TG 18:0_32:3

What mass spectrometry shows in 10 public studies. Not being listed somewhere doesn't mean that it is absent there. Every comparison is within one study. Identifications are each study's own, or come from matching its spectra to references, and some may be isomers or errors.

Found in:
  blood plasma (Homo sapiens) — 3 studies
  blood serum (Homo sapiens) — 1 study
  umbilical cord blood plasma (Homo sapiens) — 1 study
  MCF-7 cells (Homo sapiens) — 1 study
  T-47D cells (Homo sapiens) — 1 study
  A549 cells (Homo sapiens) — 1 study
  liver (Mus musculus) — 1 study
  white adipose tissue (Myotis lucifugus) — 1 study

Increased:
  TLR4 ligand (48 h) vs no ligand, both preloaded with acetylated LDL [bone marrow-derived macrophages from male C57BL/6J mice]: quantified only in TLR4 + AcLDL (n=4)
  TLR7 ligand (48 h) vs no ligand, both preloaded with acetylated LDL [bone marrow-derived macrophages from male C57BL/6J mice]: quantified only in TLR7 + AcLDL (n=4)
  giredestrant (1 nM, 7 days) vs DMSO [human MCF-7 breast cancer cells]: 1.5× (n=4)
  giredestrant plus palbociclib (7 days) vs DMSO [human MCF-7 breast cancer cells]: 3.2× (n=4)